**vcp Transitional endoplasmic reticulum ATPase in Xenopus laevis**

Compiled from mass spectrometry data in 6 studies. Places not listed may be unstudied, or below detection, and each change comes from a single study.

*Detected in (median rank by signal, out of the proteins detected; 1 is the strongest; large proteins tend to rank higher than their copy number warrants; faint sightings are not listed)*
- animal cap blastomeres — #50 of 740 (1 study)
- oocytes — #540 of 5100 (1 study)

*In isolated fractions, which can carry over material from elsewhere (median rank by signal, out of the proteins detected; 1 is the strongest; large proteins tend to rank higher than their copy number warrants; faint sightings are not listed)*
- egg extract, sucrose gradient fraction — #44 of 2000 (1 study)
- egg extract, chromatin — #110 of 1100 (3 studies, 57 to 240)

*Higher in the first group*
- sperm chromatin re-isolated from Xenopus laevis egg extract | UV-C irradiated DNA vs untreated DNA | 2.8x (n=4)